SelP_N domain-containing protein (SELENOP), Canis lupus [J9NST4]

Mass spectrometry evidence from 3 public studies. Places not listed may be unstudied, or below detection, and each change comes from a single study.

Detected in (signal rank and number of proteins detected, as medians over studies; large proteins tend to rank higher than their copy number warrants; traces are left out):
* cerebrospinal fluid [#270 of 1000 (1 study)]
* blood plasma [#150 of 220 (1 study)]

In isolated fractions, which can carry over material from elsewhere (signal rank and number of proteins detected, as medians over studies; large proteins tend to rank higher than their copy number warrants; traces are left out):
* cerebrospinal fluid, depleted of abundant proteins [#110 of 1100 (1 study)]
* blood serum, depleted of abundant proteins [#79 of 370 (1 study)]
* cerebrospinal fluid, SEC fraction 5 [#310 of 1200 (1 study)]

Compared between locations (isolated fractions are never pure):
* SEC fraction 3 (EV-enriched) vs intact CSF — pooled cerebrospinal fluid from dogs — 3.4-fold lower (n=3)